Trimethylamine N-oxide

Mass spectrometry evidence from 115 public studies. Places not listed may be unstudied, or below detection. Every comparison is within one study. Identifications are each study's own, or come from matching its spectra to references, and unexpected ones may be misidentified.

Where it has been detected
blood plasma (Homo sapiens)  17 studies
blood plasma (Mus musculus)  9 studies
blood serum (Homo sapiens)  8 studies
liver (Mus musculus)  7 studies
blood serum (Mus musculus)  7 studies
feces (Homo sapiens)  5 studies
cecal contents (Mus musculus)  5 studies
gastrocnemius muscle (Mus musculus)  5 studies
urine (Homo sapiens)  4 studies
heart (Mus musculus)  4 studies
left ventricle (Homo sapiens)  3 studies
skeletal muscle (Bos taurus)  2 studies
liver (Homo sapiens)  2 studies
right ventricle (Homo sapiens)  2 studies
A549 cells (Homo sapiens)  2 studies
feces (Mus musculus)  2 studies
cecum (Mus musculus)  2 studies
colon contents (Mus musculus)  2 studies
liver (Rattus norvegicus)  2 studies
right ventricle (Rattus norvegicus)  2 studies
seawater (microbial community)  2 studies
whole animal (Caenorhabditis elegans)  1 study
cultured cells (Fragilariopsis cylindrus)  1 study
cord blood serum (Homo sapiens)  1 study
blood serum (Homo sapiens with Plasmodium falciparum)  1 study
fibroblasts (Homo sapiens)  1 study
xenograft tumor (Homo sapiens with Mus musculus)  1 study
esophagus (Homo sapiens)  1 study
cerebrospinal fluid (Homo sapiens)  1 study
JHOC-5 cells (Homo sapiens)  1 study
T cells (Homo sapiens)  1 study
IMR-90 cells (Homo sapiens)  1 study
right atrium (Homo sapiens)  1 study
gut (Mus musculus)  1 study
feces (Mus musculus with Bacteroides acidifaciens)  1 study
feces (Mus musculus with Clostridia)  1 study
feces (Mus musculus with Escherichia coli)  1 study
cecal contents (Mus musculus with Clostridioides difficile)  1 study
small intestine contents (Mus musculus)  1 study
skeletal muscle (Mus musculus)  1 study
soft tissue sarcoma (Mus musculus)  1 study
urine (Mus musculus with Clostridium sporogenes)  1 study
blood serum (Mus musculus with Anaerostipes sp.)  1 study
blood serum (Mus musculus with Citrobacter portucalensis)  1 study
feces (Mus musculus with Anaerostipes sp.)  1 study
feces (Mus musculus with Citrobacter portucalensis)  1 study
urine (Mus musculus with Citrobacter portucalensis)  1 study
blood plasma (Mus musculus with Plasmodium chabaudi)  1 study
brown adipose tissue (Mus musculus)  1 study
skeletal muscle (upper arm) (Mus musculus)  1 study
cecum (Mus musculus with Escherichia coli)  1 study
intestinal epithelial cells (Mus musculus)  1 study
bone marrow-derived macrophages (Mus musculus)  1 study
cultured kidney cells (Mus musculus)  1 study
small intestine (Mus musculus)  1 study
colon mucosa (Mus musculus)  1 study
stomach contents (Mus musculus)  1 study
proximal small intestine contents (Mus musculus)  1 study
mid small intestine contents (Mus musculus)  1 study
distal small intestine contents (Mus musculus)  1 study
brain (Mus musculus)  1 study
kidney (Mus musculus)  1 study
spleen (Mus musculus)  1 study
white adipose tissue (Mus musculus)  1 study
bronchoalveolar lavage fluid (Mus musculus)  1 study
colon (Mus musculus)  1 study
cerebral cortex (Mus musculus)  1 study
extensor digitorum longus muscle (Mus musculus)  1 study
soleus muscle (Mus musculus)  1 study
CD4+ T cells (Mus musculus)  1 study
portal vein plasma (Mus musculus)  1 study
skeletal muscle (Oryctolagus cuniculus)  1 study
rumen fluid (Ovis aries)  1 study
cultured cells (Porphyromonas gingivalis)  1 study
hippocampus (Rattus norvegicus)  1 study
blood plasma (Rattus norvegicus)  1 study
small intestine contents (microbial community with Mus musculus)  1 study
small intestine lumen (microbial community with Homo sapiens)  1 study
stool (microbial community with Homo sapiens)  1 study
feces (microbial community with Homo sapiens)  1 study
open ocean seawater (microbial community)  1 study
coastal seawater (microbial community)  1 study
sea ice (microbial community)  1 study
surface seawater (microbial community)  1 study
deep chlorophyll maximum (microbial community)  1 study
oceanic water column (microbial community)  1 study

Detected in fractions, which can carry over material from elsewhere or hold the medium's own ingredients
surface seawater, particulate matter (microbial community)  1 study

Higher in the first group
EDTA blood plasma of 10-month-old male db/db mice vs EDTA blood plasma of 10-month-old male db/m mice | db/db diabetic vs db/m control, both at night (ZT17) | 7.3-fold (n=3)
blood plasma of obese adults vs blood plasma of lean adults without neuropathy | obese with neuropathy vs lean controls | 1.6-fold (n=43)
serum of adult male Swiss Webster mice | conventional microbiota vs germ-free | 33-fold (n=3)
serum of specific-pathogen-free female BALB/c mice | fiber-rich diet vs fiber-free diet | 5.5-fold (n=4)
serum of C57BL/6J mice with orthotopic pancreatic ductal adenocarcinoma tumors | 1% choline diet vs control diet | 16-fold (n=5)
serum of male student race-walking athletes | immediately after race walk vs before race walk | 1.6-fold (n=19)
cecal contents of adult C57BL/6 mice | streptomycin treatment vs untreated | quantified only in Cecum streptomycin (n=4)
luminal contents of the cecum of C57BL/6 mice | amoxicillin vs vehicle | 2.3-fold (n=6)
cecal contents of germ-free BALB/c mice | fiber-rich vs fiber-free diet, both germ-free | 20-fold (n=4)
luminal contents of the distal small intestine of C57BL/6 mice | amoxicillin vs vehicle | 11-fold (n=6)
liver of adult female NSG mice | Fasnall (15 min) vs control | 12-fold (n=3)
liver of adult female NSG mice | Fasnall (1 h) vs control | 8-fold (n=3)
liver of adult female NSG mice | Fasnall (6 h) vs control | 4.4-fold (n=3)
urine of gnotobiotic mice | Clostridium sporogenes colonization vs germ-free, in MCAD+/+ mice | 12-fold (n=11)
urine of gnotobiotic mice | Clostridium sporogenes colonization vs germ-free, in MCAD-/- mice | 9.5-fold (n=12)
urine of adult male Swiss Webster mice | six-member bacterial community vs germ-free | 14-fold (n=3)
urine of adult male Swiss Webster mice | conventional microbiota vs germ-free | 23-fold (n=3)
urine of adult male Swiss Webster mice | Clostridium sporogenes mono-colonization vs germ-free | 21-fold (n=3)

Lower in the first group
human A549 lung cancer cells with doxycycline-inducible NRF2 shRNA and luciferase control | A-485 vs DMSO, both with doxycycline | 1.6-fold (n=4)
blood plasma of C57BL/6 mice | aged vs young | 3.3-fold (n=5)
blood plasma of C57BL/6 mice | high-fat diet vs normal diet | 9.2-fold (n=5)
plasma of C57BL/6J mice from Jackson Laboratory | vancomycin vs placebo, both on high-fat diet | 12-fold (n=4)
plasma of 129S1/SvImJ mice from Jackson Laboratory | high-fat diet with placebo vs chow diet | 3.8-fold (n=4)
plasma of 129S1/SvImJ mice from Jackson Laboratory | vancomycin vs placebo, both on high-fat diet | 3.2-fold (n=4)
plasma of 129S6/SvEvTac mice from Taconic Farms | high-fat diet with placebo vs chow diet | 4.5-fold (n=4)
blood plasma of healthy adult volunteers | day 9 (after antibiotics and bowel purge) vs baseline, on omnivore diet | 11-fold (n=10)
blood plasma of healthy adult volunteers | day 9 (after antibiotics and bowel purge) vs baseline, on vegan diet | 12-fold (n=10)
blood plasma of healthy adult volunteers | day 15 (recovery after antibiotics and bowel purge) vs baseline, on omnivore diet | 2.9-fold (n=10)
serum of adult mice | chronic 1% CCl4 vs olive oil control | 2.3-fold (n=6)
serum of adult mice | chronic 10% CCl4 vs olive oil control | 2.1-fold (n=6)
serum of adult mice | acute 5% CCl4 (single dose) vs olive oil control | 3.1-fold (n=6)
serum of C57BL/6J mice bearing orthotopic PDAC tumors | metronidazole vs untreated | 86-fold (n=5)
bone marrow-derived macrophages from mice, cultured with L929-conditioned medium | LPS priming and ATP stimulation vs untreated | 1.9-fold (n=4)
bronchoalveolar lavage fluid of adult male C57BL/6 mice | bleomycin (1 week) vs saline | 5.7-fold (n=6)
bronchoalveolar lavage fluid of adult male C57BL/6 mice | bleomycin (2 weeks) vs saline | 4-fold (n=6)
bronchoalveolar lavage fluid of adult male C57BL/6 mice | bleomycin (4 weeks) vs saline | 2.2-fold (n=6)
cecal content of cefoperazone-treated adult C57BL/6 mice | 30 h after C. difficile challenge vs before challenge | 19-fold (n=7)
cecal contents of adult male Swiss Webster mice | conventional microbiota vs germ-free | 13-fold (n=3)
cecal contents of adult male Swiss Webster mice | Citrobacter portucalensis mono-colonization vs germ-free | 22-fold (n=8)
cecal contents of male 129S6 mice fed a high-fat diet vs cecal contents of male C57BL/6J mice fed a high-fat diet | 129S6 vs C57BL/6J | 1.9-fold (n=6)
cecal contents of BALB/c mice colonized with a 14-member synthetic human gut microbiota vs cecal contents of germ-free BALB/c mice | 14SM colonization vs germ-free, both on fiber-free diet | quantified only in GF fiber-free (n=4)
cecal contents of BALB/c mice colonized with a 14-member synthetic human gut microbiota vs cecal contents of germ-free BALB/c mice | 14SM colonization vs germ-free, both on fiber-rich diet | quantified only in GF fiber-rich (n=4)
colon tissue of adult Acod1-/- C57BL/6 mice | Citrobacter rodentium infection vs untreated, in Acod1-/- mice | 2.9-fold (n=5)
feces of germ-free C57BL/6 mice | Escherichia coli colonization vs germ-free | 19-fold (n=3)
feces of adult male Swiss Webster mice | conventional microbiota vs germ-free | 32-fold (n=3)
feces of adult male Swiss Webster mice | Citrobacter portucalensis mono-colonization vs germ-free | 11-fold (n=8)
cultured human fibroblasts from patients | 5 days low serum vs standard culture, patient fibroblasts | 5.5-fold (n=7)
cultured human fibroblasts from patients | 5 days low serum vs standard culture, control fibroblasts | 9.4-fold (n=7)
gastrocnemius muscle of 4-month-old male C57BL/6J mice | 48 h fasting vs control | 1.8-fold (n=4)
intestinal epithelial cells from the proximal small intestine of adult Dars2 fl/fl mice | Dars2 knockout vs control, both Dars2 fl/fl mice given tamoxifen | 4.2-fold (n=8)
human JHOC5 ovarian cancer cells with doxycycline-inducible FDX2 knockout | FDX2 loss (doxycycline withdrawal for 5 days) vs FDX2 expressed (with doxycycline) | 1.5-fold (n=4)
particulate matter from incubated surface seawater microbial community, western Antarctic Peninsula | 3 °C and salinity 21 vs 0 °C and salinity 35 | 1.8-fold (n=3)
suspended particulate matter from the North Pacific Subtropical Gyre collected on 0.2 um filters | anticyclonic vs cyclonic eddy center, 20 m above deep chlorophyll maximum | 3.5-fold (n=3)

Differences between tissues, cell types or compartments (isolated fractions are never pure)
particulate matter from sea-ice meltwater near Palmer Station, western Antarctic Peninsula vs particulate matter from surface seawater near Palmer Station, western Antarctic Peninsula | sea-ice meltwater vs seawater | 2.5-fold lower (n=3)
suspended particulate matter from the North Pacific Subtropical Gyre collected on 0.2 um filters | deep chlorophyll maximum vs surface | 1.8-fold higher (n=33)
suspended particulate matter from the North Pacific Subtropical Gyre collected on 0.2 um filters | 175 m vs deep chlorophyll maximum | 2.5-fold lower (n=33)